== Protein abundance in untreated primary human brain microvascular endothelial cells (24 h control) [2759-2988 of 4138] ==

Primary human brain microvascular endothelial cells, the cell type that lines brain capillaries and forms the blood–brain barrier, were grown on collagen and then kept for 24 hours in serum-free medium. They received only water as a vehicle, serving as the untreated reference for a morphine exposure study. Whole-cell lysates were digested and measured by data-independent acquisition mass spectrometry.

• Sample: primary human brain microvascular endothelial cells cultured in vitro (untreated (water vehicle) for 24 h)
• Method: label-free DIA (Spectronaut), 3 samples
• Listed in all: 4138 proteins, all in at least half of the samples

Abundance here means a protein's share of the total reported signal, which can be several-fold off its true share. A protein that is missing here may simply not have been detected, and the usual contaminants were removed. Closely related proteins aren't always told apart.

gene	amount (ppm)	seen_in
SDF2L1	18	3/3
PDXK	18	3/3
NAA10	18	3/3
AGFG1	18	3/3
CWF19L1	18	3/3
TGOLN2	18	3/3
BRD4	18	3/3
IRF2BP2	18	3/3
TNS1	18	3/3
TUBGCP3	18	3/3
FLAD1	18	3/3
SF3B4	18	3/3
AGO2	18	3/3
BICD2	17	3/3
HDAC7	17	3/3
YIPF4	17	3/3
MMUT	17	3/3
ABHD12	17	3/3
EARS2	17	3/3
SMARCA4	17	3/3
TRIP10	17	3/3
ALG1	17	3/3
TSR1	17	3/3
RMDN3	17	3/3
MGAT1	17	3/3
BCR	17	3/3
DHX16	17	3/3
ARHGEF12	17	3/3
CLCN7	17	3/3
CDC42BPA	17	3/3
TMEM167A	17	3/3
CSNK1D	17	3/3
NOB1	17	3/3
NDUFA7	17	3/3
PPP1R12C	17	3/3
FECH	17	3/3
ATP6AP2	17	3/3
VPS33A	17	3/3
WRNIP1	17	3/3
CIP2A	17	3/3
POGLUT1	17	3/3
COG4	17	3/3
DHX57	17	3/3
MRPL48	17	3/3
OSBPL8	17	3/3
PLSCR3	17	3/3
RTF2	17	3/3
RNF214	17	3/3
RNMT	17	3/3
IRF3	17	3/3
NELFB	17	3/3
GRB10	17	3/3
TMX4	17	3/3
RPRD1A	17	3/3
SPECC1L	17	3/3
PTRHD1	17	3/3
CNOT9	17	3/3
CRAT	17	3/3
CDC34	16	3/3
GTF3C4	16	3/3
ZDHHC13	16	3/3
VPS26B	16	3/3
PTRH2	16	3/3
RAB3GAP1	16	3/3
MRPL14	16	3/3
MLKL	16	3/3
XRCC1	16	3/3
MRPS30	16	3/3
PRPS2	16	3/3
STRIP1	16	3/3
PREB	16	3/3
VRK1	16	3/3
SHMT1	16	3/3
NUFIP2	16	3/3
PRTFDC1	16	3/3
XIAP	16	3/3
GJA1	16	3/3
SARS2	16	3/3
USP25	16	3/3
NDUFB7	16	3/3
RELCH	16	2/3
STAMBP	16	3/3
TCAF1	16	3/3
CHST14	16	3/3
HECTD3	16	3/3
SH3KBP1	16	3/3
POGLUT2	16	3/3
VPS51	16	3/3
TMEM65	16	3/3
CLASP2	16	3/3
EML1	16	3/3
TRIR	16	3/3
TSC22D4	16	3/3
ELP2	16	3/3
SNRPGP15/SNRPG	16	3/3
POLR1A	16	3/3
EPN1	16	3/3
VPS53	16	3/3
TMEM132A	16	3/3
TMEM160	16	3/3
PYCARD	16	3/3
LSM12	16	3/3
VPS28	16	3/3
TAP2	16	3/3
KGD4	16	3/3
EXOG	16	3/3
RPIA	16	3/3
CAVIN3	16	3/3
WAC	16	3/3
COMMD3	16	3/3
TARS2	16	3/3
SEL1L	16	3/3
SLC44A1	15	3/3
UTP4	15	3/3
RFC3	15	3/3
PPP4R3A	15	3/3
TSSC4	15	3/3
SHC1	15	3/3
POLR1D	15	3/3
PRRC2A	15	3/3
VKORC1L1	15	3/3
CUL4A	15	3/3
FYCO1	15	3/3
COMMD8	15	3/3
MRPL28	15	3/3
ARHGEF10	15	3/3
RPRD2	15	3/3
SCAMP4	15	3/3
POP1	15	3/3
THOC1	15	3/3
YIPF5	15	3/3
RRP15	15	3/3
PPL	15	3/3
ALAD	15	3/3
ITSN2	15	3/3
SPAG7	15	3/3
CDK4	15	3/3
DDI2	15	3/3
MRPS24	15	3/3
DDX54	15	3/3
CIRBP	15	3/3
DIS3L2	15	3/3
ZC3H7B	15	3/3
LTBP2	15	3/3
DCAF13	15	3/3
BGN	15	3/3
FXN	15	3/3
BROX	15	3/3
PTPRF	15	3/3
ACAP2	15	3/3
BST2	15	3/3
MRPL24	15	3/3
TNFRSF10B	15	3/3
PIP5K1C	15	3/3
PCM1	15	3/3
APIP	15	3/3
OAS3	15	3/3
SPATS2	15	3/3
MAFF	15	3/3
MRPS11	15	3/3
DHFR	15	3/3
RAB22A	15	3/3
ERGIC3	15	3/3
HINT2	15	3/3
INTS3	15	3/3
YIF1B	15	3/3
COMMD2	15	3/3
DOCK7	15	3/3
SPRYD4	15	3/3
NUDT19	15	3/3
LMO7	15	3/3
TSNAX	15	3/3
PNO1	15	3/3
MRPS16	15	3/3
AUP1	15	3/3
MINPP1	15	3/3
ZCCHC8	15	3/3
ATP6V1F	15	3/3
PHLDB1	15	3/3
MRPS18A	14	3/3
WDR74	14	3/3
MRPS6	14	3/3
CMAS	14	3/3
TOX4	14	3/3
ETFDH	14	3/3
CDC42EP1	14	3/3
CDC23	14	3/3
PIP4K2A	14	3/3
PEX14	14	3/3
METTL3	14	3/3
COMMD9	14	3/3
ARMC6	14	3/3
CEPT1	14	3/3
NDUFA6	14	3/3
MYEF2	14	3/3
HSDL1	14	3/3
GTPBP1	14	3/3
CERT1	14	3/3
PTDSS1	14	3/3
FUT8	14	3/3
GPKOW	14	3/3
PRRC1	14	3/3
METTL13	14	3/3
ENY2	14	3/3
ADD3	14	3/3
RDH14	14	3/3
NFS1	14	3/3
NQO2	14	3/3
NUBP1	14	3/3
CBS	14	3/3
TUBB4A	14	3/3
RRAGC	14	3/3
C11orf54	14	3/3
MAK16	14	3/3
ARMT1	14	3/3
COPS7B	14	3/3
AKT1S1	14	3/3
YTHDC2	14	3/3
VAT1L	14	3/3
DLGAP4	14	3/3
NHERF2	14	3/3
SLAIN2	14	3/3
NPEPL1	14	3/3
NDUFA11	14	3/3
HTATIP2	14	3/3
GLYR1	14	3/3
RDH13	14	3/3
RFTN1	14	3/3
RFC5	14	3/3
ATP2C1	14	3/3